# ITM2B co-immunoprecipitation with a mouse monoclonal antibody from post-mortem human retina versus control mouse IgG

ITM2B (also called BRI2) is a ubiquitously expressed type II transmembrane protein with an unclear function. Mutations that lengthen it cause inherited Alzheimer-like dementias, and a missense mutation causes a retinal dystrophy without dementia. Here, a detergent lysate of the peripheral retina (macula removed) from a post-mortem donor without known eye disease was immunoprecipitated with a mouse monoclonal antibody against the N-terminal region of ITM2B, and compared with a pull-down using non-specific mouse IgG.

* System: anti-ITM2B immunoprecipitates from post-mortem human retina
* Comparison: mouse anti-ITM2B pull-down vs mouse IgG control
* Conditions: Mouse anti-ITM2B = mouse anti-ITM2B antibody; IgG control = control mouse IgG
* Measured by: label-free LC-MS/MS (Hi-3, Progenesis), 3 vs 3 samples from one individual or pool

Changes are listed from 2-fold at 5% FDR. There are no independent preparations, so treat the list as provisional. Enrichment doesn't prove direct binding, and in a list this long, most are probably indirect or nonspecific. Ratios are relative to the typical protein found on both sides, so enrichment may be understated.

Of 1092 proteins compared, 117 were enriched.

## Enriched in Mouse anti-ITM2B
Gene name	Accession	Fold change	Consistent replicates
ITM2B	Q9Y287	350x	3/3
HSPD1	P10809	160x	3/3
ITM2C	Q9NQX7	160x	3/3
DNAJB1	P25685	98x	3/3
DYNC2I2	Q96EX3	94x	3/3
CAD	P27708	74x	3/3
VARS1	P26640	68x	3/3
NAPB	Q9H115	66x	3/3
APLP2	Q06481	63x	3/3
PLD3	Q8IV08	33x	3/3
LARS1	Q9P2J5	33x	3/3
SRP9	P49458	30x	3/3
PFN1	P07737	29x	3/3
FAF2	Q96CS3	28x	3/3
PREB	Q9HCU5	26x	3/3
QARS1	P47897	25x	3/3
SLC27A6	Q9Y2P4	22x	3/3
CUL5	Q93034	21x	3/3
UPF1	Q92900	20x	3/3
TARS1	P26639	18x	3/3
DKK3	Q9UBP4	17x	3/3
ABCE1	P61221	16x	3/3
DARS1	P14868	16x	3/3
SYT11	Q9BT88	15x	3/3
TRIM3	O75382	15x	3/3
GRIPAP1	Q4V328	15x	3/3
EIF2AK2	P19525	14x	3/3
CLVS2	Q5SYC1	14x	3/3
PTPRF	P10586	14x	3/3
TUBG1	P23258	14x	3/3
CCDC166	P0CW27	14x	3/3
GNA11	P29992	13x	3/3
PCDH8	O95206	13x	3/3
CD8B	P10966	13x	3/3
CDHR1	Q96JP9	13x	3/3
TARS3	A2RTX5	13x	3/3
IARS1	P41252	13x	3/3
LGR4	Q9BXB1	13x	3/3
COPG1	Q9Y678	12x	3/3
PSMD1	Q99460	12x	3/3
FKBP8	Q14318	12x	3/3
L1CAM	P32004	12x	3/3
RCN2	Q14257	12x	3/3
AIMP2	Q13155	12x	3/3
CALCOCO1	Q9P1Z2	11x	3/3
COPE	O14579	11x	3/3
ERO1A	Q96HE7	11x	3/3
ATAD3A	Q9NVI7	10x	3/3
ILVBL	A1L0T0	10x	3/3
WDR7	Q9Y4E6	10x	3/3
CCT4	P50991	10x	3/3
PI4KA	P42356	9.4x	3/3
CAPRIN1	Q14444	9.3x	3/3
GNAS	Q5JWF2	9.2x	3/3
GAK	O14976	9.2x	3/3
PA2G4	Q9UQ80	9.1x	3/3
BAG6	P46379	8.9x	3/3
ABCF3	Q9NUQ8	8.7x	3/3
WDR47	O94967	8.7x	3/3
CTNND2	Q9UQB3	8.5x	3/3
DCAKD	Q8WVC6	8.3x	3/3
RUFY3	Q7L099	8.2x	3/3
RARS1	P54136	8x	3/3
BSCL2	Q96G97	8x	3/3
BTF3	P20290	7.8x	3/3
ACTR2	P61160	7.7x	3/3
RTCA	O00442	7.7x	3/3
VAPB	O95292	7.6x	3/3
MLLT11	Q13015	7.4x	3/3
CCAR2	Q8N163	7.3x	3/3
ELMOD1	Q8N336	7.2x	3/3
ELOC	Q15369	7.2x	3/3
MADD	Q8WXG6	6.8x	3/3
RPSA	P08865	6.5x	3/3
A2M	P01023	5.9x	3/3
MAPRE2	Q15555	5.9x	3/3
EMD	P50402	5.8x	3/3
HYOU1	Q9Y4L1	5.4x	3/3
HK2	P52789	5.3x	3/3
COX5B	P10606	5.2x	3/3
PTPRS	Q13332	5.1x	3/3
ARL8B	Q9NVJ2	5x	3/3
EEF1E1	O43324	5x	3/3
ATP2B4	P23634	4.9x	3/3
CLTA	P09496	4.9x	3/3
MARS1	P56192	4.9x	3/3
CCT3	P49368	4.9x	3/3
ITIH3	Q06033	4.7x	3/3
MAP1B	P46821	4.4x	3/3
EIF4A1	P60842	4.4x	3/3
ACSL3	O95573	4.1x	3/3
LMAN1	P49257	4.1x	3/3
DCLK2	Q8N568	4x	3/3
EPB41L3	Q9Y2J2	4x	3/3
ATG9A	Q7Z3C6	3.8x	3/3
COPA	P53621	3.8x	3/3
EEF2	P13639	3.7x	3/3
HLA-A	P04439	3.6x	3/3
SEC22B	O75396	3.5x	3/3
CAMK2A	Q9UQM7	3.4x	3/3
ARL1	P40616	3.4x	3/3
HSPA12A	O43301	3.4x	3/3
MAP6	Q96JE9	3.2x	3/3
MYL12B	O14950	3.1x	3/3
ERLIN1	O75477	3x	3/3
MYO5A	Q9Y4I1	2.9x	3/3
TUBB	P07437	2.8x	3/3
RCN1	Q15293	2.8x	3/3
NACAD	O15069	2.8x	3/3
CCT5	P48643	2.7x	3/3
DYNC1H1	Q14204	2.7x	3/3
TUBAL3	A6NHL2	2.6x	3/3
TUBB2A	Q13885	2.6x	3/3
EEF1A1	P68104	2.4x	3/3
DYNLRB1	Q9NP97	2.4x	3/3

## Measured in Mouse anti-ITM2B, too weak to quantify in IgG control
Gene	Protein id	Replicates detected
FLII	Q13045	3/3
SRPRB	Q9Y5M8	3/3

Besides the bait, the most enriched proteins include its paralog ITM2C and the known partner APLP2, along with several cytoplasmic aminoacyl-tRNA synthetases (VARS1, LARS1, QARS1, TARS1, DARS1), which fits the translation-related theme of this interactome. The replicates are repeated pull-downs from a single donor retina, so they capture technical rather than individual variation. Co-purifying proteins may bind indirectly through larger complexes, and ITM2C could reflect association within the ITM2 family or antibody cross-reactivity.